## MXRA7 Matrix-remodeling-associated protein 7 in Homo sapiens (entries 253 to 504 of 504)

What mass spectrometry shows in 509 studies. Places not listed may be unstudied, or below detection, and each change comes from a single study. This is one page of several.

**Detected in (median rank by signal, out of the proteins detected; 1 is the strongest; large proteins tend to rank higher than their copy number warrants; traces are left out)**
* GSC456 glioblastoma stem cells  no. 3600 of 7000 (1 study)
* SW1990 cells  no. 3700 of 7000 (1 study)
* fibroblasts (Homo sapiens with human cytomegalovirus)  no. 3600 of 6600 (1 study)
* stem cell-derived cerebral organoids  no. 3300 of 5600 (1 study)
* leukemic stem/progenitor cells  no. 3900 of 7800 (1 study)
* HFFF2 cells  no. 3600 of 6700 (1 study)
* endothelial colony forming cells  no. 4100 of 8300 (1 study)
* T47D cells  no. 3700 of 6900 (1 study)
* hTERT RPE-1 cells  no. 3800 of 7100 (3 studies, 2600 to 4200)
* breast tumor  no. 3700 of 6700 (1 study)
* MAST109 cells  no. 4200 of 8700 (1 study)
* synovial membrane  no. 3800 of 7000 (1 study)
* HEK293T cells  no. 3500 of 5800 (17 studies, middle half 2100 to 3700)
* cerebral organoids  no. 3900 of 7200 (2 studies, 3600 to 4200)
* colon cancer cells  no. 3700 of 6100 (1 study)
* gingival fibroblasts (Homo sapiens with Human alphaherpesvirus 1)  no. 3400 of 5200 (1 study)
* A549 cells (Homo sapiens with Human adenovirus C serotype 5)  no. 3500 of 5600 (1 study)
* 1321N1 cells  no. 4900 of 11000 (1 study)
* peripheral blood mononuclear cells  no. 3800 of 6300 (2 studies, 3600 to 3900)
* lentoid bodies  no. 4400 of 8700 (1 study)
* BT-549 cells  no. 4100 of 7500 (1 study)
* DKFZ-BT66 cells  no. 3600 of 5700 (1 study)
* RKO cells  no. 4000 of 7000 (3 studies, 1500 to 4500)
* DAOY cells  no. 4000 of 7000 (1 study)
* HaCaT cells  no. 4500 of 9000 (2 studies, 3500 to 5600)
* memory T cells  no. 3600 of 5500 (1 study)
* Caco-2 cells  no. 3500 of 5200 (1 study)
* H4 cells  no. 3500 of 5100 (1 study)
* A549 cells  no. 4100 of 7300 (13 studies, middle half 3800 to 4400)
* embryonic stem cells  no. 4600 of 9000 (1 study)
* SW480 cells  no. 4000 of 6800 (4 studies, 1700 to 5300)
* aortic smooth muscle cells  no. 3600 of 5300 (1 study)
* BJ-5ta cells  no. 4000 of 6400 (1 study)
* A375 cells  no. 3900 of 6000 (4 studies, 3600 to 4900)
* SW620 cells  no. 3800 of 5700 (2 studies, 2300 to 5300)
* mesangial cells  no. 4300 of 6800 (1 study)
* A549 cells (Homo sapiens with Influenza A virus)  no. 4900 of 8800 (2 studies, 4700 to 5000)
* cultured breast cell line  no. 4400 of 6900 (1 study)
* induced hepatocytes  no. 4100 of 5900 (1 study)
* HEK293 Flp-In cells  no. 4900 of 8400 (1 study)
* thoracic aorta  no. 4400 of 6800 (1 study)
* NCI-H2030 cells  no. 4800 of 7900 (1 study)
* brain endothelial cells  no. 5000 of 8500 (1 study)
* kidney tubulointerstitium  no. 4500 of 6800 (1 study)
* KG-1a cells  no. 4200 of 6000 (1 study)
* mobilized peripheral blood CD34+ cells  no. 4900 of 8300 (1 study)
* MEL202 R625G-DEG cells  no. 4800 of 7900 (1 study)
* A549 cells (Homo sapiens with Simian adenovirus Y25 with Severe acute respiratory syndrome coronavirus 2)  no. 4400 of 6400 (1 study)
* cultured cancer cells  no. 5100 of 8300 (1 study)
* placenta barrier model  no. 4700 of 7000 (1 study)
* medulloblastoma  no. 5200 of 8200 (1 study)
* WM239A cells  no. 4900 of 7200 (1 study)
* medulloblastoma tumor  no. 5300 of 8300 (1 study)
* JJN-3 cells  no. 5400 of 8400 (1 study)
* T-REx-293 cells  no. 5600 of 8900 (1 study)
* LS180 cells  no. 6200 of 11000 (1 study)
* gastric cancer cell lines  no. 5200 of 7500 (1 study)
* MDA-MB-468 cells  no. 7100 of 11000 (1 study)

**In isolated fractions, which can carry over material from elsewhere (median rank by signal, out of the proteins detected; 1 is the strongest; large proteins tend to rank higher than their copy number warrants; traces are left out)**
* neuroblastoma xenograft, plasma membrane  no. 98 of 4300 (1 study)
* IMR-5 cells, plasma membrane  no. 170 of 4500 (1 study)
* Kelly cells, plasma membrane  no. 170 of 3400 (1 study)
* SH-SY5Y cells, plasma membrane  no. 300 of 4600 (1 study)
* NBL-S cells, plasma membrane  no. 360 of 4800 (1 study)
* NLF cells, plasma membrane  no. 360 of 4300 (1 study)
* fibroblasts, mitochondria-enriched membranes  no. 330 of 3100 (1 study)
* ARPE-19 cells, late endosomes  no. 360 of 2400 (1 study)
* MDA-MB-231 cells, membranes  no. 490 of 4300 (1 study)
* SK-N-BE(2)-C cells, plasma membrane  no. 530 of 4900 (1 study)
* MRC-5 cells, membranes  no. 490 of 2800 (1 study)
* myoblasts, membranes  no. 530 of 3000 (1 study)
* retinal pigment epithelium, mitochondria-enriched fraction  no. 660 of 4100 (1 study)
* retina, RIPA buffer extract  no. 720 of 4600 (1 study)
* NB-EBC1 cells, plasma membrane  no. 760 of 5000 (1 study)
* NGP cells, plasma membrane  no. 800 of 5500 (1 study)
* rhabdomyosarcoma cells, membranes  no. 740 of 4500 (1 study)
* lung, soluble fraction  no. 590 of 2300 (1 study)
* HEK293 cells, mitochondria  no. 1200 of 7000 (2 studies, 740 to 1700)
* SHEP21N cells, membranes  no. 940 of 3200 (1 study)
* HEK293T cells, REEP5-positive ER membrane vesicles  no. 1100 of 3700 (1 study)
* HEK293 cells, nucleoplasm  no. 1100 of 4000 (1 study)
* cerebral cortex, microvessels  no. 1600 of 6100 (1 study)
* glioblastoma cells, mitochondria-associated membranes  no. 1900 of 7500 (1 study)
* fibroblasts, organelles  no. 1900 of 6700 (1 study)
* fibroblasts, organelles (Homo sapiens with Murine respirovirus)  no. 2000 of 6700 (1 study)
* IMR-90 cells, soluble fraction  no. 2100 of 7100 (1 study)

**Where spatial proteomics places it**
* endoplasmic reticulum  Flp-In 293 cells, HEK293 cells, SGBS adipocytes, iNeurons, A549 cells

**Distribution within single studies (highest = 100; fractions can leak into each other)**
* central nervous system cancer cell lines 100, kidney cancer cell lines 85, autonomic ganglia cancer cell lines 60, urinary tract cancer cells 55, down to prostate cancer cell lines 6
* MDA-MB-157 cells 100, CAL-51 cells 35, SUM149PT cells 28, HCC1143 cells 25, down to BT-20 cells 15
* MDA-MB-231 cells 100, BT-549 cells 47, HCC1937 cells 30, HCC1599 cells 19, down to MDA-MB-453 cells 11
* hepatic stellate cells 100, liver sinusoidal endothelial cells 23, Kupffer cells 2, hepatocytes 1
* foreskin fibroblasts 100, embryoid bodies 15, induced pluripotent stem cells 10
* foreskin fibroblasts 100, embryoid bodies 64, embryonic stem cells 18
* foreskin fibroblasts 100, embryoid bodies 44, embryonic stem cells 23
* SK-MEL-3 cells 100, RPMI-7951 cells 77, G-361 cells 69, SH-4 cells 36, down to A375 cells 12
* SUP-B15 cells 100, TALL-104 cells 92, HAL-01 cells 91, ALL-PO cells 67, down to COG-LL-356h cells 7
* Caco-2 cells membranes 100, PNT2 cells membranes 34
* SK-N-AS cells 100, HEK293T cells 20, CAL-33 cells 11, Jurkat cells 2
* RPE1 cells 100, U2OS cells 38, HEK293T cells 32, HCT116 cells 23
* BLM cells 100, NCI-H1975 cells 93, SK-MEL-147 cells 75, NCI-H2030 cells 45, down to LPS141 cells 27
* PANC-1 cells 100, MIA PaCa-2 cells 89, SW1990 cells 65, HPAC cells 27, down to Panc 10.05 cells 1
* KURAMOCHI cells 100, OVSAHO cells 44, NIH:OVCAR-3 cells 26, ES-2 cells 22, down to CaOV3 cells 9
* fractions of HEK293T cells: REEP5-positive ER membrane vesicles 100, microsomes 21, whole 8
* fractions of HEK293T cells: SEC61b-positive ER membrane vesicles 100, microsomes 51, whole 26

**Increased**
* 6 Gy irradiation (48 h) vs untreated, in PBRM1 knockout cells, in human 1BR3-hTERT immortalized fibroblasts: 1.6× (n=2)
* PR8 wild-type influenza A virus infection vs mock, in human A549 cells: 1.7× (n=6)
* PR8 virus with NS1 F103/M106 infection vs mock, in human A549 cells: 1.8× (n=6)
* bleomycin (60 ug/mL, 72 h) vs DMSO control, in human A549 lung adenocarcinoma cells: 1.6× (n=5)
* doxycycline-induced EWSR1-FLI1 knockdown vs untreated, in human A673 Ewing sarcoma cells with doxycycline-inducible EWSR1-FLI1 shRNA: 1.5× (n=3)
* SARS-CoV-2 infection vs mock, in primary human brain astrocytes cultured from healthy cortical tissue: 1.9× (n=3)
* HIV-1 and SARS-CoV-2 co-infection vs mock, in primary human brain astrocytes cultured from healthy cortical tissue: 1.5× (n=3)
* BT-549 triple-negative breast cancer cells vs non-tumorigenic MCF-10A cells, in human BT-549 breast cancer cells vs human MCF-10A breast epithelial cells: 4× (n=9)
* doxycycline-induced EWSR1-ERG knockdown vs untreated, in human CHLA-25 Ewing sarcoma cells with doxycycline-inducible EWSR1-ERG shRNA: 1.9× (n=3)
* embryoid bodies vs iPSCs, in embryoid bodies differentiated from human hi12 iPSCs vs human hi12 induced pluripotent stem cells: 1.5× (n=3)
* embryoid body differentiation vs undifferentiated stem cells, in embryoid bodies differentiated from human H9 embryonic stem cells vs human H9 embryonic stem cells: 2.5× (n=3)
* doxycycline-induced EWSR1-FLI1 knockdown vs untreated, in human EW-22 Ewing sarcoma cells with doxycycline-inducible EWSR1-FLI1 shRNA: 1.5× (n=3)
* doxycycline-induced EWSR1-FLI1 knockdown vs untreated, in human EW-7 Ewing sarcoma cells with doxycycline-inducible EWSR1-FLI1 shRNA: 1.7× (n=3)
* cycloheximide (100 µg/ml, 24 h) vs DMSO, in human HEK293 cells: 1.5× (n=3)
* CC-885 (1 µM, 24 h) vs DMSO, in human HEK293 cells: 1.6× (n=3)
* CerS6-Flag transfection vs empty vector, in human HEK293T cells: 1.7× (n=4)
* chronic heat stress 39 °C for 4 days vs 37 °C, wild type, in human HEK293T cells: 1.5× (n=3)
* 14 days on 3D PDMS scaffolds vs day 0, in CD34-positive hematopoietic stem cells from mobilized peripheral blood of healthy donors, expanded in vitro: 2.1× (n=4)
* vaccinia virus infection (18 h) vs mock, in human HFFF-TERT fibroblasts, cell-surface glycoprotein enrichment: 1.8× (n=2)
* venetoclax-azacitidine resistant subline vs parental, in human HL-60 acute myeloid leukemia cells: 2.3× (n=4)
* narciclasine (24 h) vs DMSO, in human HMC3 microglial cells: 1.8× (n=3)
* Torin2 (24 h) vs DMSO, in human HMC3 microglial cells: 1.8× (n=3)
* miR-940 overexpression vs control pre-miR transfection, in human HT-1080 fibrosarcoma cells: 1.8× (n=4)
* Inflachromene (5 days) vs untreated, in proliferative early-passage human IMR90 lung fibroblasts: 2.2× (n=3)
* day 1 vs day 0 of neuronal differentiation, in H9 human embryonic stem cells differentiating into induced neurons by NGN2 induction: 3.4× (n=2)
* day 2 vs day 0 of neuronal differentiation, in H9 human embryonic stem cells differentiating into induced neurons by NGN2 induction: 3.7× (n=2)
* day 4 vs day 0 of neuronal differentiation, in H9 human embryonic stem cells differentiating into induced neurons by NGN2 induction: 3.7× (n=2)
* day 6 vs day 0 of neuronal differentiation, in H9 human embryonic stem cells differentiating into induced neurons by NGN2 induction: 7.8× (n=2); this study has 3 more such comparisons
* ATG12 knockout vs wild type, in human H9 embryonic stem cell-derived induced neurons at day 20 of differentiation: 1.5× (n=4)
* day 7 of neuronal induction vs undifferentiated iPSCs, in human iPSC-derived cells carrying doxycycline-inducible NGN2, cultured feeder-free: quantified only in Day 7 neurons (n=3)
* day 14 of neuronal induction vs undifferentiated iPSCs, in human iPSC-derived cells carrying doxycycline-inducible NGN2, cultured feeder-free: quantified only in Day 14 neurons (n=3)
* day 5 vs day 0 of doxycycline-induced NGN3 differentiation, in human NGN3-inducible iPSC-derived neurons (NGN3m line) differentiated in culture: quantified only in Day 5 (n=3)
* day 5 vs day 3 of doxycycline-induced NGN3 differentiation, in human NGN3-inducible iPSC-derived neurons (NGN3m line) differentiated in culture: quantified only in Day 5 (n=3)
* day 4 of differentiation vs day 0 iPSCs, in human Ff-I01 iPSCs differentiated into hepatocyte-like cells in 2D culture: 2.7× (n=2)
* day 7 of differentiation vs day 0 iPSCs, in human Ff-I01 iPSCs differentiated into hepatocyte-like cells in 2D culture: 3.8× (n=3)
* day 9 of differentiation vs day 0 iPSCs, in human Ff-I01 iPSCs differentiated into hepatocyte-like cells in 2D culture: 4.2× (n=3)
* day 11 of differentiation vs day 0 iPSCs, in human Ff-I01 iPSCs differentiated into hepatocyte-like cells in 2D culture: 7.8× (n=3); this study has 3 more such comparisons
* pitavastatin (24 h) vs DMSO, in BRAF-inhibitor resistant cells, in human K029A melanoma cells: 1.6× (n=3)
* differentiation day 1 (24 h) vs proliferating myoblasts (day -1), in immortalized human KM155C25 skeletal muscle satellite cells: 1.3× (n=3)
* differentiation day 3 (72 h) vs proliferating myoblasts (day -1), in immortalized human KM155C25 skeletal muscle satellite cells: 1.5× (n=3)
* differentiation day 4 (96 h) vs proliferating myoblasts (day -1), in immortalized human KM155C25 skeletal muscle satellite cells: 1.8× (n=3)
* aortic valve stenosis vs mitral valve regurgitation, in left ventricular myocardial tissue of human adults: 2.6× (n=17)
* day 15 of differentiation vs day 0, wild type, in human LUHMES cells differentiated towards neurons in culture: 1.9× (n=3)
* palbociclib (7 days) vs DMSO, in serum-containing medium, in human MDA-MB-231 breast cancer cells: 2.2× (n=2)
* palbociclib (7 days) vs DMSO, serum-free medium for the last 24 h, in human MDA-MB-231 breast cancer cells: 2.1× (n=3)
* palbociclib (7 days) vs DMSO, in serum-free culture medium of human MDA-MB-231 breast cancer cells: 1.8× (n=3)
* MDA-MB-231 triple-negative breast cancer cells vs non-tumorigenic MCF-10A cells, in human MDA-MB-231 breast cancer cells vs human MCF-10A breast epithelial cells: 6.8× (n=9)
* formalin-fixed paraffin-embedded vs fresh frozen preservation, in WHO grade I meningioma tumour tissue from patients: 2.4× (n=8)
* doxycycline-induced EWSR1-FLI1 knockdown vs untreated, in human MHH-ES-1 Ewing sarcoma cells with doxycycline-inducible EWSR1-FLI1 shRNA: 1.8× (n=3)
* hydroxychloroquine vs water control, in human MIA PaCa-2 pancreatic cancer cells: quantified only in HCQ (n=3)
* 3D neurosphere culture vs 2D monolayer culture, in iPSC-derived neural stem cells from human donors: 1.3× (n=5)
* BCL2 inhibitor (72 h) vs DMSO, in human high-grade serous ovarian cancer cells: 2.1× (n=3)
* MEK inhibitor (72 h) vs DMSO, in human high-grade serous ovarian cancer cells: 1.9× (n=3)
* 500 nM brequinar (7 days) vs DMSO, in human PaTu-8902 pancreatic cancer cells: 2.1× (n=3)
* 5 uM brequinar (7 days) vs DMSO, in human PaTu-8902 pancreatic cancer cells: 2.5× (n=3)
* 5 uM brequinar (24 h) vs DMSO, in human PaTu-8988T pancreatic cancer cells: 1.4× (n=3)
* doxycycline-induced EWSR1-FLI1 knockdown vs untreated, in human RD-ES Ewing sarcoma cells with doxycycline-inducible EWSR1-FLI1 shRNA: 1.8× (n=3)
* day 18 vs day 0 of neuronal induction, 2D culture, in human ReNcell neural stem cells differentiated into neurons: 1.4× (n=2)
* HFrEF with right ventricular dysfunction vs non-failing donor hearts, in right ventricular myocardium of human hearts: 1.8× (n=10)
* palbociclib alone (enlarged) vs palbociclib plus Torin1 for 6 days, in human RPE1 cells arrested in G1 with palbociclib: 1.7× (n=3)
* CTCF degradation by IAA (48 h) vs untreated, in human SEM B-cell acute lymphoblastic leukemia cells carrying an auxin-inducible degron on CTCF: 1.5× (n=3)
* 10 µM TBBPA vs DMSO (8 days), in in vitro differentiated human SGBS adipocytes: 1.6× (n=4)
* retinoic acid then retinoic acid plus TPA in 10% FBS for 6 days vs undifferentiated, in human SH-SY5Y neuroblastoma cells: 1.6× (n=3)
* retinoic acid then retinoic acid plus TPA in 3% FBS for 6 days vs undifferentiated, in human SH-SY5Y neuroblastoma cells: 1.7× (n=3)
* 500 nM decitabine vs untreated, in human SKOV3-IP1 ovarian cancer cells: 3× (n=3)
* 4 days vs 0 min of differentiation, in human pluripotent stem cells differentiating into cerebral organoids: 1.3× (n=4)
* 8 days vs 0 min of differentiation, in human pluripotent stem cells differentiating into cerebral organoids: 1.7× (n=4)
* PMA-differentiated M0 macrophages vs undifferentiated THP-1 monocytes, in PMA-differentiated human THP-1 macrophages vs human THP-1 cells: 2.9× (n=3)
* Nutlin-3a (24 h) vs DMSO, in parental cells, in human U2OS osteosarcoma cells: 1.6× (n=10)
* aging vs control, in human WI-38 fibroblast cells: 2.4×

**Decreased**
* osteogenic induction for 14 days vs growth medium (day 0), control shRNA cells, in human ASC/TERT1 adipose-derived mesenchymal stem cells carrying a control shRNA vector: 1.6× (n=3)
* EBV infection (2 days) vs uninfected, in primary B cells isolated from human peripheral blood and cultured: 1.8× (n=3)
* EBV infection (4 days) vs uninfected, in primary B cells isolated from human peripheral blood and cultured: 1.7× (n=3)
* EBV infection (7 days) vs uninfected, in primary B cells isolated from human peripheral blood and cultured: 1.8× (n=3)
* EBV infection (14 days) vs uninfected, in primary B cells isolated from human peripheral blood and cultured: 1.9× (n=3)
* EBV infection (28 days) vs uninfected, in primary B cells isolated from human peripheral blood and cultured: 2.8× (n=3)
* colorectal cancer tumor vs adjacent normal tissue, in colon tissue from colorectal cancer patients: 1.9× (n=45)
* cortical organoids (IDMA medium) vs undifferentiated iPSCs, in 10-week cortical organoids differentiated from human induced pluripotent stem cells vs human induced pluripotent stem cells (UCLiOO017-A-1 line): quantified only in iPSC (n=3)
* rosiglitazone vs solvent control, in adipocytes differentiated in culture from stromal vascular fraction cells of human subcutaneous adipose tissue: 7.2× (n=7)
* hypoxia (1% O2, 1 week) vs normoxia (21% O2), in human HEK293 wild-type cells: 1.5× (n=3)
* MG132 vs DMSO in complete medium, in human HEK293T cells: 1.7× (n=4)
* MG132 vs DMSO in cysteine-free medium, in human HEK293T cells: 1.7× (n=4)
* HNF4A DNA-binding domain deletion vs wild type, at day 16, in immature hepatocytes (day 16 of differentiation) derived from human embryonic stem cells: 1.7× (n=4)
* 10 µM DUBTAC A1 (48 h) vs DMSO, in human Huh7 cells: 1.5× (n=3)
* FAM134A/B/C and TEX264 quadruple knockout vs wild type, in day-12 induced neurons derived from human H9 embryonic stem cells: 1.3× (n=3)
* ATG12 knockout vs wild type, in day-12 induced neurons derived from human H9 embryonic stem cells: 1.4× (n=3)
* iPSC 201B7 vs parental dermal fibroblasts, in human induced pluripotent stem cells 201B7 vs human dermal fibroblasts HDF1388 in culture: 8.6× (n=3)
* aneurysm tissue without thrombus vs control aorta, in infrarenal abdominal aorta tissue from human adults: 3.5× (n=5)
* RNF19B activation vs non-targeting control, both after CTL019 CAR-T cells, in human JeKo-1 mantle cell lymphoma cells with CRISPR activation: 1.8× (n=3)
* chronic BRAF-inhibitor resistant vs parental, both DMSO-treated, in human K029A melanoma cells: 1.7× (n=3)
* lung tumor vs normal tumor-adjacent tissue, in lung tissue of non-small cell lung cancer patients: 1.5× (n=25)
* long-term estrogen-deprived (LTED) vs parental, both serum-starved and unstimulated, in human MCF7 breast cancer cells: quantified only in parental 0 min (n=3)
* day 3 vs day 0 of neuronal induction, 2D culture, in human ReNcell neural stem cells differentiated into neurons: 1.3× (n=2)
* 12 h after enzymatic dissociation vs undissociated monolayer, in human induced pluripotent stem cell-derived retinal pigment epithelium monolayers: 1.5× (n=3)
* 48 h after enzymatic dissociation vs undissociated monolayer, in human induced pluripotent stem cell-derived retinal pigment epithelium monolayers: 2× (n=3)
* 2 days after wounding vs 1 day after wounding, in full-thickness skin biopsies from leg wounds of healthy older adults: 2× (n=14)
* 7 days after wounding vs 1 day after wounding, in full-thickness skin biopsies from leg wounds of healthy older adults: 2.2× (n=14)
* Semliki Forest virus infection vs mock, in human THP-1 cells: 1.5× (n=4)
* MVA infection (12 h) vs mock-infected (12 h), in PMA-differentiated human THP-1 macrophages: 1.4× (n=2)
* reconditioning with whole blood vs decellularized, in tissue-engineered human veins: 1.6× (n=15)
* etoposide-resistant WERI-ETOR vs parental WERI-RB1, in human WERI-RB1 retinoblastoma cells: 1.5× (n=5)

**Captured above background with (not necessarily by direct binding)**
* calnexin-HA pull-down vs untagged-cell pull-down, mock-infected, in anti-HA pull-downs of ER-enriched post-mitochondrial fractions from human A549 cells: 8.4× (n=6)
* TXNDC15-GFP pull-down vs control IP, in GFP pull-downs from human cultured epithelial cells: quantified only in TXNDC15-GFP IP (n=2)
* V5-MOSPD2 pull-down vs untagged control pull-down, in anti-V5 nanobody pull-downs from Toxoplasma gondii ME49-infected human foreskin fibroblasts: quantified only in V5-MOSPD2 bait (n=2)
* APEX2-CFTR WT pull-down vs non-transfected cells, in streptavidin pull-downs of biotinylated proteins from human HEK293 cells: quantified only in APEX2-CFTR WT (n=3)
* TurboID-CFTR WT pull-down vs non-transfected cells, in streptavidin pull-downs of biotinylated proteins from human HEK293 cells: quantified only in TurboID-CFTR WT (n=4)
* EGFP-MAST1 truncation mast27 pull-down vs EGFP alone, in GFP-Trap pull-downs from human HEK293 cells overexpressing EGFP-tagged constructs: 9× (n=3)
* EGFP-MAST1 truncation mast168 pull-down vs EGFP alone, in GFP-Trap pull-downs from human HEK293 cells overexpressing EGFP-tagged constructs: 12× (n=3)
* organic solvent extraction followed by Ti4+-IMAC capture vs total cell lysate, in human 293T cells: 210× (n=3)
* ER-tag anti-HA IP vs control-tag IP, in human HEK293T cells expressing EMC3-mScarlet epitope-tag constructs: quantified only in ER IP (n=3)
* TurboID-TMEM120A vs TurboID-NES, in streptavidin pull-downs from ER membrane fractions of human HEK293T cells treated with oleic acid: 5.8× (n=3)
* probe 2 vs Navtemadlin alone without probe, in streptavidin-enriched proteins from human SJSA-1 cells photo-crosslinked with clickable probes: 3.3× (n=4)
* OB-b3 probe vs parent compound OB-b alone, in streptavidin-type (NeutrAvidin) enrichment of probe-labelled proteins from human SJSA-1 cells: quantified only in probe (n=4)

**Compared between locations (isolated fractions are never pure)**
* primary adipocytes vs stromal vascular fraction, in Homo sapiens: 1.8× higher (n=7)
* blood outgrowth endothelial cells vs umbilical vein endothelial cells, both untreated, in Homo sapiens: 2.4× higher (n=3)
* cancer-associated fibroblasts vs cancer cell lines, in Homo sapiens: 11× higher (n=3)
* membrane/organelle fraction vs cytosol, resting cells, in Homo sapiens CD4+ T cells: 4.1× higher (n=3)
* fibroblasts vs iPSCs, in Homo sapiens: 10× higher (n=3)
* foreskin fibroblasts vs H9 embryonic stem cells, in Homo sapiens: 3.9× higher (n=3)
* foreskin fibroblasts vs HS980 embryonic stem cells, in Homo sapiens: 3.4× higher (n=3)
* plasma membrane vs crude membrane in hCMEC/D3 cells, in Homo sapiens hCMEC/D3 cells: 1.7× lower (n=3)
* microsomes vs cell lysate, in human HEK293T cells expressing cleavable epitope-tagged REEP5: 2.7× higher (n=3)
* microsomes vs cell lysate, in human HEK293T cells expressing cleavable epitope-tagged SEC61b: 1.7× higher (n=3)
* hepatic stellate cells vs hepatocytes, in Homo sapiens: 210× higher (n=3)
* HepG2 cells vs PH5CH hepatocytes, in Homo sapiens: 18× lower (n=3)
* KURAMOCHI vs OVSAHO cells, in Homo sapiens: 1.8× higher (n=6)
* KURAMOCHI vs NIHOVCAR3 cells, in Homo sapiens: 3.6× higher (n=6)
* KURAMOCHI vs CAOV3 cells, in Homo sapiens: 11× higher (n=6)
* liver sinusoidal endothelial cells vs hepatocytes, in Homo sapiens: 47× higher (n=3)
* hSYN1::dTomato+ neurons vs SOX2::EGFP+ progenitors at day 40, in Homo sapiens: 1.3× higher (n=3)
* ductal organoids vs exocrine tissue, in Homo sapiens: 3.7× lower (n=2)
* islets vs exocrine tissue, non-pregnant, in Homo sapiens: 5× higher (n=6)
* stroma vs tumor epithelium, in Homo sapiens: 4.2× higher (n=15)

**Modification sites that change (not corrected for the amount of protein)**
* K147 acetylation (P84157): HDAC3 knockout with catalytically inactive HDAC3 vs wild type, in human HAP1 cells: 1.7× higher (n=3)
* S128 phosphorylation (P84157): CT45 siRNA vs control siRNA, untreated, in human 59M ovarian cancer cells: 2.2× lower (n=4)
* S128 phosphorylation (P84157): CT45 siRNA vs control siRNA, carboplatin, in human 59M ovarian cancer cells: 1.9× lower (n=4)
* S128 phosphorylation (P84157): calcium ionophore-derived EVs (30 min) vs PBS, in human HMEC-1 microvascular endothelial cells: 1.7× lower (n=3)
* S128 phosphorylation (P84157): differentiated adipocytes (solvent) vs preadipocytes, in differentiated human SGBS adipocytes at day 12 vs human SGBS preadipocytes: 2.1× higher (n=4)
* S144 phosphorylation (P84157): MRTX1257 (24 h) vs DMSO, in human NCI-H358 lung cancer cells: 1.5× lower (n=4)
* S144 phosphorylation (P84157): MRTX1257 (72 h) vs DMSO, in human NCI-H358 lung cancer cells: 1.5× higher (n=4)
* S144 phosphorylation (P84157): lapatinib (24 h) vs DMSO, in human OE19 oesophageal adenocarcinoma cells: 5.6× lower (n=3)
* S144 phosphorylation (P84157): 2 µM rosiglitazone vs solvent control, in differentiated human SGBS adipocytes at day 12: 2.6× lower (n=4)
* S144 phosphorylation (P84157): 1 day vs 0 min of differentiation, in human pluripotent stem cells differentiating into cerebral organoids: 1.4× lower (n=4)
* S191 phosphorylation (P84157): monkeypox virus infection (24 h) vs mock, in human foreskin fibroblast HFF-1 cells: quantified only in MPXV 24 h (n=5)
* S191 phosphorylation (P84157): DYRK1A(WT)-SFB overexpression vs parental, in human RPE-1 retinal pigment epithelial cells: 1.6× higher (n=4)
* S191 phosphorylation (P84157): kinase-dead DYRK1A(K188R)-SFB vs wild-type DYRK1A-SFB overexpression, in human RPE-1 retinal pigment epithelial cells: 1.4× lower (n=4)
* T158 phosphorylation (P84157): 10% serum (10 min) vs untreated, in human cardiac myocytes (HCM) in culture: 2× lower (n=4)
* Y143 phosphorylation (P84157): MRTX1257 (24 h) vs DMSO, in human NCI-H358 lung cancer cells: 1.5× lower (n=4)
* Y143 phosphorylation (P84157): MRTX1257 (72 h) vs DMSO, in human NCI-H358 lung cancer cells: 1.6× higher (n=4)